== Macaca fascicularis LAMTOR3 (Ragulator complex protein LAMTOR3) ==

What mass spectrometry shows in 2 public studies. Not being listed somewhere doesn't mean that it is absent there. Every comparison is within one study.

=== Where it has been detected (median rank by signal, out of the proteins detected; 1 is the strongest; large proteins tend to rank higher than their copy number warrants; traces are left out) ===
cerebral cortex — #2900 of 5300 (1 study)
spinal cord — #3500 of 5200 (1 study)

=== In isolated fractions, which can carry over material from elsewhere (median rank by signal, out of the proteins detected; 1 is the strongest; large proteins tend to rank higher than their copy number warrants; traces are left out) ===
cerebral cortex, synaptosomes — #840 of 7900 (1 study)